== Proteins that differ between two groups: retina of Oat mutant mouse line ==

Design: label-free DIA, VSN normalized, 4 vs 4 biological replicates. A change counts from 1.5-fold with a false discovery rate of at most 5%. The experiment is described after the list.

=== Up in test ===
Tle4, Transducin-like enhancer protein 4 | 7.4x, 4/4 agree
Carnmt1, Carnosine N-methyltransferase | 3.6x, 4/4 agree
Afp, Alpha-fetoprotein | 3x, 4/4 agree
Sorbs3, Vinexin | 2.8x, 4/4 agree
Phf21b, PHD finger protein 21B | 2.1x, 4/4 agree
Insm1, Insulinoma-associated protein 1 | 2x, 4/4 agree
Nes, Nestin | 1.9x, 4/4 agree
Mex3a, Mex3 RNA-binding family member A | 1.9x, 4/4 agree
Ftl1, Ferritin light chain 1 | 1.8x, 4/4 agree
Dut, Deoxyuridine 5'-triphosphate nucleotidohydrolase | 1.8x, 4/4 agree
Rcor2, REST corepressor 2 | 1.8x, 4/4 agree
Mcm3, DNA replication licensing factor MCM3 | 1.6x, 4/4 agree
Mid1, E3 ubiquitin-protein ligase Midline-1 | 1.6x, 4/4 agree
Gla, Alpha-galactosidase A | 1.6x, 4/4 agree
Glipr2, Golgi-associated plant pathogenesis-related protein 1 | 1.6x, 4/4 agree
Hexb, Beta-hexosaminidase subunit beta | 1.6x, 4/4 agree
Stmn1, Stathmin | 1.6x, 4/4 agree
Aga, N(4)-(beta-N-acetylglucosaminyl)-L-asparaginase | 1.6x, 4/4 agree
Irs1, Insulin receptor substrate 1 | 1.6x, 4/4 agree
Mcm7, DNA replication licensing factor MCM7 | 1.6x, 4/4 agree
Maged2, Maged2 protein | 1.6x, 4/4 agree
Mcm2, DNA replication licensing factor MCM2 | 1.6x, 4/4 agree
Larp7, La-related protein 7 | 1.5x, 4/4 agree

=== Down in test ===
Pycr1, Pyrroline-5-carboxylate reductase 1, mitochondrial | 22x, 4/4 agree
Degs1, Sphingolipid delta(4)-desaturase DES1 | 9.1x, 3/3 agree
Oat, Ornithine aminotransferase, mitochondrial | 6.7x, 4/4 agree
Arr3, Arrestin-C | 6.5x, 4/4 agree
Gnat1, Guanine nucleotide-binding protein G(t) subunit alpha-1 | 4.9x, 4/4 agree
Epha5, Ephrin type-A receptor 5 | 4.6x, 4/4 agree
Opn1mw, Medium-wave-sensitive opsin 1 | 3.8x, 4/4 agree
Glul, Glutamine synthetase | 3x, 4/4 agree
Rdh8, Retinol dehydrogenase 8 | 3x, 4/4 agree
Pla2r1, Secretory phospholipase A2 receptor | 2.9x, 4/4 agree
Pde6a, Rod cGMP-specific 3',5'-cyclic phosphodiesterase subunit alpha | 2.5x, 4/4 agree
Utrn, Utrophin | 2.4x, 4/4 agree
Cngb1, Cyclic nucleotide-gated channel beta-1 | 2.4x, 4/4 agree
Slc17a7, Vesicular glutamate transporter 1 | 2.3x, 4/4 agree
Cnga1, Cyclic nucleotide-gated channel alpha-1 | 2.3x, 4/4 agree
Rom1, Rod outer segment membrane protein 1 | 2.3x, 4/4 agree
Tpbg, Trophoblast glycoprotein | 2.2x, 4/4 agree
Pde6b, Rod cGMP-specific 3',5'-cyclic phosphodiesterase subunit beta | 2.2x, 4/4 agree
Mta3, Metastasis-associated protein MTA3 | 2.1x, 4/4 agree
Pcp4, Calmodulin regulator protein PCP4 | 2x, 4/4 agree
Diras1, GTP-binding protein Di-Ras1 | 1.9x, 4/4 agree
Opn1sw, Short-wave-sensitive opsin 1 | 1.9x, 4/4 agree
Gad2, Glutamate decarboxylase 2 | 1.9x, 4/4 agree
Prph2, Peripherin-2 | 1.9x, 4/4 agree
Aipl1, Aryl-hydrocarbon-interacting protein-like 1 | 1.8x, 4/4 agree
Grk1, Rhodopsin kinase GRK1 | 1.8x, 4/4 agree
Osbpl6, Oxysterol-binding protein-related protein 6 | 1.8x, 4/4 agree
Pde6c, Cone cGMP-specific 3',5'-cyclic phosphodiesterase subunit alpha' | 1.8x, 4/4 agree
Cyp2d22, Cytochrome P450 CYP2D22 | 1.8x, 4/4 agree
Nol3, Nucleolar protein 3 | 1.8x, 4/4 agree
Rs1, Retinoschisin | 1.7x, 4/4 agree
Them6, Protein THEM6 | 1.7x, 4/4 agree
Ckmt1, Creatine kinase U-type, mitochondrial | 1.7x, 4/4 agree
Mpp4, MAGUK p55 subfamily member 4 | 1.7x, 4/4 agree
Rnf213, E3 ubiquitin-protein ligase RNF213 | 1.7x, 4/4 agree
Eno2, Gamma-enolase | 1.7x, 4/4 agree
Cplx4, Complexin-4 | 1.7x, 4/4 agree
Prune2, Protein prune homolog 2 | 1.7x, 4/4 agree
Syt2, Synaptotagmin-2 | 1.7x, 4/4 agree
Abca4, Retinal-specific phospholipid-transporting ATPase ABCA4 | 1.7x, 4/4 agree
Rab3gap1, Rab3 GTPase-activating protein catalytic subunit | 1.7x, 4/4 agree
Tpp1, Tripeptidyl-peptidase 1 | 1.7x, 4/4 agree
Rdh12, Retinol dehydrogenase 12 | 1.7x, 4/4 agree
Rdh13, Retinol dehydrogenase 13 | 1.7x, 4/4 agree
Rgs9bp, Regulator of G-protein signaling 9-binding protein | 1.6x, 4/4 agree
Cav1, Caveolin-1 | 1.6x, 4/4 agree
Rcvrn, Recoverin | 1.6x, 4/4 agree
Rab28, Ras-related protein Rab-28 | 1.6x, 4/4 agree
Ca8, Carbonic anhydrase-related protein | 1.6x, 4/4 agree
Syn3, Synapsin-3 | 1.6x, 4/4 agree
Gng8, Guanine nucleotide-binding protein G(I)/G(S)/G(O) subunit gamma-8 | 1.6x, 4/4 agree
Rad23a, UV excision repair protein RAD23 homolog A | 1.6x, 4/4 agree
Cntnap1, Contactin-associated protein 1 | 1.6x, 4/4 agree
Flywch2, FLYWCH family member 2 | 1.6x, 4/4 agree
Slc6a1, Sodium- and chloride-dependent GABA transporter 1 | 1.6x, 4/4 agree
Necab2, N-terminal EF-hand calcium-binding protein 2 | 1.5x, 4/4 agree
Calb1, Calbindin | 1.5x, 4/4 agree
Csnk1g1, Casein kinase I isoform gamma-1 | 1.5x, 4/4 agree
Gucy2e, Retinal guanylyl cyclase 1 | 1.5x, 4/4 agree
Pitpnm3, Membrane-associated phosphatidylinositol transfer protein 3 | 1.5x, 4/4 agree
Kiaa0513, Uncharacterized protein KIAA0513 | 1.5x, 4/4 agree
Rbp3, Retinol-binding protein 3 | 1.5x, 4/4 agree

The comparison: Oat knockout vs heterozygous. Whole retinas from mice lacking ornithine aminotransferase (Oat) were compared with retinas from heterozygous controls. The enzyme converts ornithine to glutamate semialdehyde, which connects ornithine to proline and glutamate. Its loss causes gyrate atrophy, a progressive chorioretinal degeneration. Oat-deficient newborn mice are known to become arginine-deficient.

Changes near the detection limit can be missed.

Oat itself is strongly reduced. Pyrroline-5-carboxylate reductase 1, which acts just downstream in proline synthesis, falls even more. Many rod and cone phototransduction proteins are lower in the knockout (Gnat1, Arr3, opsins, Pde6 subunits, Cnga1, Cngb1, Rom1, Prph2), while proliferation and progenitor markers rise (Mcm2, Mcm3, Mcm7, nestin, Insm1, stathmin). Together these suggest delayed photoreceptor maturation, or an age difference, rather than loss of mature cells. The rise in alpha-fetoprotein may partly come from circulating blood.